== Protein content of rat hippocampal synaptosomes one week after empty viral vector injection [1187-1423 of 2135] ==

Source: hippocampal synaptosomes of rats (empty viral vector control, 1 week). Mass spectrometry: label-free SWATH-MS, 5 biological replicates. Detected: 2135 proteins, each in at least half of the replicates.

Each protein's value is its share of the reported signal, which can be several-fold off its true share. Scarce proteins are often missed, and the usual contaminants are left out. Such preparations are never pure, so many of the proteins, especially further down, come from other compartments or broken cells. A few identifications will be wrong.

D3ZIE9: 92 ppm; Vps50 (Syndetin): 92 ppm; Psmd12 (26S proteasome non-ATPase regulatory subunit 12): 92 ppm; Rps21 (Small ribosomal subunit protein eS21): 91 ppm; Kcnma1 (Calcium-activated potassium channel subunit alpha-1): 91 ppm; Mapt (Microtubule-associated protein): 91 ppm; Prrt3 (Proline-rich transmembrane protein 3): 91 ppm; Nadk2 (NAD kinase 2, mitochondrial): 91 ppm; Snx2 (Sorting nexin-2): 90 ppm; Rasgrf1 (RAS protein-specific guanine nucleotide-releasing factor 1): 90 ppm; Mrps23 (Small ribosomal subunit protein mS23): 90 ppm; Esd (S-formylglutathione hydrolase): 90 ppm; Ngef (Ephexin-1): 90 ppm; Dnaja4 (DnaJ (Hsp40) homolog, subfamily A, member 4): 90 ppm; Elmo2 (Engulfment and cell motility 2): 89 ppm; Mrps27 (Small ribosomal subunit protein mS27): 89 ppm; Tfrc (Transferrin receptor protein 1): 89 ppm; Rps11 (Small ribosomal subunit protein uS17): 89 ppm; Ptprs (Receptor-type tyrosine-protein phosphatase S): 88 ppm; Coq5 (2-methoxy-6-polyprenyl-1,4-benzoquinol methylase, mitochondrial): 88 ppm; Copg2 (Coatomer subunit gamma): 88 ppm; Armc1 (Armadillo repeat-containing protein 1): 88 ppm; Grm5 (Metabotropic glutamate receptor 5): 88 ppm; Psmb5 (Proteasome subunit beta): 88 ppm.
Synj2bp (Synaptojanin-2-binding protein): 88 ppm; Slc25a51 (Mitochondrial nicotinamide adenine dinucleotide transporter SLC25A51): 88 ppm; Mt-nd4 (NADH-ubiquinone oxidoreductase chain 4): 88 ppm; H4c2 (Histone H4): 88 ppm; Fam120a (Family with sequence similarity 120 member A): 87 ppm; Pgrmc2 (Membrane-associated progesterone receptor component 2): 87 ppm; Rrbp1 (Ribosome-binding protein 1): 87 ppm; Sgta (Small glutamine-rich tetratricopeptide repeat-containing protein alpha): 87 ppm; Septin4 (Septin-4): 87 ppm; Tnik (non-specific serine/threonine protein kinase): 87 ppm; A0A0G2K7Q8: 86 ppm; Cttnbp2 (Cortactin-binding protein 2): 86 ppm; Rmnd1 (Required for meiotic nuclear division 1 homolog): 86 ppm; Ndrg1 (Protein NDRG1): 86 ppm; Sh3gl1 (Endophilin-A2): 86 ppm; Rab18 (Ras-related protein Rab-18): 85 ppm; Exoc3 (Exocyst complex component 3): 85 ppm; Klc2 (Kinesin light chain): 85 ppm; Rpl27 (Large ribosomal subunit protein eL27): 85 ppm; Purg (Purine-rich element binding protein G): 85 ppm; App (Amyloid-beta precursor protein): 85 ppm; F1M9N7: 84 ppm; Psmc5 (26S proteasome regulatory subunit 8): 84 ppm; Akr7a2 (Aflatoxin B1 aldehyde reductase member 2): 84 ppm.
Tars1 (threonine--tRNA ligase): 83 ppm; Rnh1 (Ribonuclease inhibitor): 83 ppm; Cdk5 (Cyclin-dependent kinase 5): 83 ppm; Aco1 (Cytoplasmic aconitate hydratase): 83 ppm; Emc2 (ER membrane protein complex subunit 2): 83 ppm; Eif3f (Eukaryotic translation initiation factor 3 subunit F): 83 ppm; Nsfl1c (NSFL1 cofactor p47): 83 ppm; Ptpn11 (Tyrosine-protein phosphatase non-receptor type 11): 82 ppm; Fasn (Fatty acid synthase): 82 ppm; Q5U355: 82 ppm; M0RBS9: 82 ppm; Gabrg2 (Gamma-aminobutyric acid receptor subunit gamma-2): 82 ppm; Adgrb3 (Adhesion G protein-coupled receptor B3): 82 ppm; Timm9 (Mitochondrial import inner membrane translocase subunit Tim9): 81 ppm; Ipo7 (Importin 7): 81 ppm; D3ZFX4: 81 ppm; Psmb4 (Proteasome subunit beta type-4): 81 ppm; Acp6 (Acid phosphatase 6, lysophosphatidic): 80 ppm; Tfg (RCG52996, isoform CRA_a): 80 ppm; Ppa1 (inorganic diphosphatase): 80 ppm; Psmb7 (Proteasome subunit beta type-7): 80 ppm; Eif3b (Eukaryotic translation initiation factor 3 subunit B): 80 ppm; Ppp1r12a (Protein phosphatase 1 regulatory subunit): 80 ppm; Ppp2r5e (Serine/threonine-protein phosphatase 2A 56 kDa regulatory subunit): 80 ppm.
Lman2 (Lman2 protein): 80 ppm; Cdc42bpb (Serine/threonine-protein kinase MRCK beta): 79 ppm; Hagh (Hydroxyacylglutathione hydrolase, mitochondrial): 79 ppm; Ddx3x (RNA helicase): 79 ppm; Cnn3 (Calponin-3): 79 ppm; D3ZPE5: 79 ppm; Hexb (Beta-hexosaminidase subunit beta): 79 ppm; Mob4 (MOB-like protein phocein): 79 ppm; Lnpep (Leucyl-cystinyl aminopeptidase): 79 ppm; Abhd6 (Monoacylglycerol lipase ABHD6): 79 ppm; Rhog (Rho-related GTP-binding protein RhoG): 79 ppm; Psmb3 (Proteasome subunit beta type-3): 78 ppm; Txndc5 (Thioredoxin domain-containing protein 5): 78 ppm; Pi4k2a (Phosphatidylinositol 4-kinase type 2-alpha): 78 ppm; Bcat1 (Branched-chain-amino-acid aminotransferase): 78 ppm; F1M6V8: 78 ppm; Lamp1 (Lysosome-associated membrane glycoprotein 1): 78 ppm; Agpat1 (1-acyl-sn-glycerol-3-phosphate acyltransferase): 78 ppm; Ppp1cc (Serine/threonine-protein phosphatase PP1-gamma catalytic subunit): 77 ppm; Scarb2 (Lysosome membrane protein 2): 77 ppm; Exoc1 (Exocyst complex component 1): 77 ppm; Eri3 (ERI1 exoribonuclease family member 3): 77 ppm; Fbxl16 (F-box/LRR-repeat protein 16): 76 ppm; Slc27a4 (Arachidonate--CoA ligase): 76 ppm.
Csnk1a1 (Casein kinase I isoform alpha): 76 ppm; Rars1 (Arginine--tRNA ligase, cytoplasmic): 76 ppm; Csnk2a2 (Casein kinase II subunit alpha): 76 ppm; Vcl (Vinculin): 76 ppm; Syt3 (Synaptotagmin 3): 76 ppm; Ppfia2 (PTPRF interacting protein alpha 2): 75 ppm; Ndufv3 (NADH:ubiquinone oxidoreductase subunit V3): 75 ppm; Pef1 (Peflin): 75 ppm; Adpgk (ADP-dependent glucokinase): 75 ppm; Robo2 (Roundabout guidance receptor 2): 75 ppm; Strn3 (Striatin-3): 75 ppm; Pclo (Protein piccolo): 75 ppm; Pdia4 (Protein disulfide-isomerase A4): 75 ppm; Pon2 (Serum paraoxonase/arylesterase 2): 75 ppm; Ppp2r5d (Serine/threonine-protein phosphatase 2A 56 kDa regulatory subunit): 75 ppm; Ruvbl2 (RuvB-like helicase): 75 ppm; Map2k4 (Dual specificity mitogen-activated protein kinase kinase 4): 75 ppm; Cops3 (COP9 signalosome complex subunit 3): 75 ppm; Oxsm (3-oxoacyl-[acyl-carrier-protein] synthase, mitochondrial): 74 ppm; Tmx2 (Thioredoxin-related transmembrane protein 2): 74 ppm; Arl8a (ADP-ribosylation factor like GTPase 8A): 74 ppm; Cdc37 (Hsp90 co-chaperone Cdc37): 74 ppm; Arhgap44 (Rho GTPase-activating protein 44): 74 ppm; Arl3 (ADP-ribosylation factor-like protein 3): 74 ppm.
Pitpnm1 (Membrane-associated phosphatidylinositol transfer protein 1): 74 ppm; Tecr (Very-long-chain enoyl-CoA reductase): 74 ppm; B1H264: 74 ppm; Camk1d (calcium/calmodulin-dependent protein kinase): 74 ppm; Adgrl3 (Adhesion G protein-coupled receptor L3): 73 ppm; Ddx39b (Spliceosome RNA helicase Ddx39b): 73 ppm; Tm9sf4 (Transmembrane 9 superfamily member): 73 ppm; Coq9 (Ubiquinone biosynthesis protein COQ9, mitochondrial): 73 ppm; Dnajb11 (DnaJ homolog subfamily B member 11): 73 ppm; Ero1a (ERO1-like protein alpha): 72 ppm; Hsd11b1 (11-beta-hydroxysteroid dehydrogenase 1): 72 ppm; Gucy1b1 (Guanylate cyclase soluble subunit beta-1): 72 ppm; Gpd1l (Glycerol-3-phosphate dehydrogenase [NAD(+)]): 72 ppm; Mtx1 (Metaxin-1): 72 ppm; Gsn (Gelsolin): 71 ppm; Fam171a2 (Family with sequence similarity 171, member A2): 71 ppm; Entpd2 (Ectonucleoside triphosphate diphosphohydrolase 2): 71 ppm; Cab39 (Calcium binding protein 39): 71 ppm; D3ZWW5: 71 ppm; Nedd4l (HECT-type E3 ubiquitin transferase): 71 ppm; Khsrp (Far upstream element-binding protein 2): 71 ppm; G3V743: 71 ppm; Cox6a1 (Cytochrome c oxidase subunit 6A1, mitochondrial): 71 ppm; Rab12 (Ras-related protein Rab-12): 71 ppm.
Rgs7bp (Regulator of G-protein signaling 7-binding protein): 71 ppm; Ptges2 (Prostaglandin E synthase 2): 71 ppm; Sez6l2 (Seizure 6-like protein 2): 71 ppm; Trappc5 (Trafficking protein particle complex subunit 5): 71 ppm; Emc3 (ER membrane protein complex subunit 3): 70 ppm; Epn1 (Epsin 1): 70 ppm; Fundc2 (FUN14 domain-containing protein 2): 70 ppm; Ncs1 (Neuronal calcium sensor 1): 70 ppm; Cul2 (Cullin 2): 70 ppm; Xpnpep1 (X-prolyl aminopeptidase 1): 70 ppm; Atp9a (Phospholipid-transporting ATPase): 70 ppm; D4A2Q3: 70 ppm; Acyp2 (Acylphosphatase): 70 ppm; Fkbp8 (Peptidyl-prolyl cis-trans isomerase FKBP8): 69 ppm; Naca (Nascent polypeptide associated complex subunit alpha): 69 ppm; A0A140TA99: 69 ppm; Basp1 (Brain acid soluble protein 1): 69 ppm; Ccny (Cyclin Y): 69 ppm; Acss1 (Acetyl-coenzyme A synthetase): 69 ppm; Gstz1 (Maleylacetoacetate isomerase): 69 ppm; Tpd52l2 (Tumor protein D54): 69 ppm; Slc16a1 (Monocarboxylate transporter 1): 69 ppm; Actr10 (Actin-related protein 10): 69 ppm; Slc44a2 (Choline transporter-like protein 2): 68 ppm.
Pnpt1 (Polyribonucleotide nucleotidyltransferase 1, mitochondrial): 68 ppm; Thop1 (Thimet oligopeptidase): 68 ppm; Rab6b (Ras-related protein Rab-6B): 68 ppm; Slc7a5 (Large neutral amino acids transporter small subunit 1): 68 ppm; Rap1a (Ras-related protein Rap-1A): 68 ppm; Anp32a (Acidic leucine-rich nuclear phosphoprotein 32 family member): 68 ppm; Uqcc1 (Ubiquinol-cytochrome c reductase complex assembly factor 1): 68 ppm; Tmem126a (Transmembrane protein 126A): 68 ppm; M0R3V4: 68 ppm; Ptpre (Receptor-type tyrosine-protein phosphatase epsilon): 68 ppm; Mcat (Malonyl-CoA-acyl carrier protein transacylase): 67 ppm; Rad23b (UV excision repair protein RAD23 homolog B): 67 ppm; Cacnb4 (Voltage-dependent L-type calcium channel subunit beta-4): 67 ppm; Eif3e (Eukaryotic translation initiation factor 3 subunit E): 67 ppm; Eif3c (Eukaryotic translation initiation factor 3 subunit C): 67 ppm; Slc25a46 (Mitochondrial outer membrane protein SLC25A46): 67 ppm; Dguok (Deoxyguanosine kinase): 67 ppm; Snx4 (Sorting nexin 4): 67 ppm; Thnsl1 (Threonine synthase-like 1): 67 ppm; Brinp1 (BMP/retinoic acid-inducible neural-specific protein 1): 67 ppm; Gsta4 (Glutathione S-transferase alpha-4): 67 ppm; Grhpr (Glyoxylate reductase/hydroxypyruvate reductase): 67 ppm; Pin1 (Peptidyl-prolyl cis-trans isomerase): 67 ppm; Tomm22 (Mitochondrial import receptor subunit TOM22 homolog): 67 ppm.
Vcan (Versican core protein): 67 ppm; Dagla (Diacylglycerol lipase-alpha): 67 ppm; Cat (Catalase): 67 ppm; Apool (MICOS complex subunit): 66 ppm; Rab4a (Ras-related protein Rab-4A): 66 ppm; Pgls (6-phosphogluconolactonase): 66 ppm; Rpl32 (Large ribosomal subunit protein eL32): 66 ppm; Coro1b (Coronin): 66 ppm; A0A0G2K8V5: 66 ppm; Tpm3 (Tropomyosin alpha-3 chain): 66 ppm; Vti1b (Vesicle transport through interaction with t-SNAREs homolog 1B): 66 ppm; Q6AZ35: 66 ppm; Atcay (Caytaxin): 66 ppm; Ruvbl1 (RuvB-like 1): 66 ppm; Sirt3 (NAD-dependent protein deacetylase): 65 ppm; Prps1 (Ribose-phosphate pyrophosphokinase 1): 65 ppm; A0A0G2JUT5: 65 ppm; Ptpn9 (Tyrosine-protein phosphatase non-receptor type 9): 65 ppm; Rmdn3 (Regulator of microtubule dynamics protein 3): 65 ppm; C1qb (Adiponectin a): 65 ppm; Pitrm1 (Pitrilysin metalloproteinase 1): 64 ppm; A0A0G2JSQ4: 64 ppm; Nap1l4 (Nucleosome assembly protein 1-like 4): 64 ppm; Ndufs6 (NADH dehydrogenase [ubiquinone] iron-sulfur protein 6, mitochondrial): 64 ppm.
Snx6 (Sorting nexin): 64 ppm; Hgs (Hepatocyte growth factor-regulated tyrosine kinase substrate): 64 ppm; Scfd1 (Sec1 family domain-containing protein 1): 64 ppm; D3Z8I7: 64 ppm; Wipf3 (WAS/WASL-interacting protein family member 3): 64 ppm; Myo1d (Unconventional myosin-Id): 63 ppm; Sptan1 (Spectrin alpha chain, non-erythrocytic 1): 63 ppm; Uso1 (General vesicular transport factor p115): 63 ppm; Gabarapl2 (Gamma-aminobutyric acid receptor-associated protein-like 2): 63 ppm; D3ZNQ6: 63 ppm; Rheb (GTP-binding protein Rheb): 63 ppm; Mapre2 (Microtubule-associated protein RP/EB family member 2): 63 ppm; Eif4a1 (RNA helicase): 63 ppm; Ociad1 (OCIA domain-containing protein 1): 62 ppm; Yjefn3 (YjeF N-terminal domain containing 3): 62 ppm; F1LNE8: 62 ppm; Q68FX8: 62 ppm; Daam1 (Dishevelled associated activator of morphogenesis 1): 61 ppm; Grm2 (Metabotropic glutamate receptor 2): 61 ppm; Ssr4 (Translocon-associated protein subunit delta): 61 ppm; Snx5 (Sorting nexin-5): 61 ppm.